ATG9A knockout versus control guide in human OVCAR-8 ovarian cancer cells: cell surface glycoproteome

ATG9A is a transmembrane autophagy protein whose vesicles deliver lipid and membrane to autophagosomes and other compartments; the study reports that its protection of cancer cells from macrophage-induced membrane damage is independent of autophagy. OVCAR-8 ovarian carcinoma cells edited with a guide against ATG9A were compared with cells carrying a non-targeting guide against the yeast gene GAL4. Surface proteins were captured by periodate oxidation and biotin hydrazide labelling of glycans on intact cells, followed by streptavidin-type pull-down.

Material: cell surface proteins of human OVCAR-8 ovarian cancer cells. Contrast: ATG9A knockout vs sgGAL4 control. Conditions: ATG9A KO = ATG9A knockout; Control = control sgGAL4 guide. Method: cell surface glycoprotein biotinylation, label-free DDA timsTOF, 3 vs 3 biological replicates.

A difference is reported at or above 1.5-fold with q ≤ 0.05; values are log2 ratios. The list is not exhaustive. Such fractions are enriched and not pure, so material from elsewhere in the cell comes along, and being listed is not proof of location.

Of 1272 proteins tested, none was higher and 9 lower in “ATG9A KO” than in “Control”.

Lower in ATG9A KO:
ITGB4 [P16144]: -1.1; CAVIN2 [O95810]: -0.9; ITGA7 [Q13683]: -0.8; L1CAM [P32004]: -0.7; SDC2 [P34741]: -0.7; SEMA7A [O75326]: -0.7; BCAM [P50895]: -0.6; SORT1 [Q99523]: -0.6.

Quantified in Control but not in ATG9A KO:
RAB8B [Q92930]: 3/3 replicates.

The changes that pass the test are modest and all downward. They are led by integrins (ITGB4, ITGA7), the caveolae component CAVIN2 and other adhesion molecules such as L1CAM, syndecan-2 and BCAM. This fits a loss of caveolae and adhesion structures at the plasma membrane when ATG9A is absent.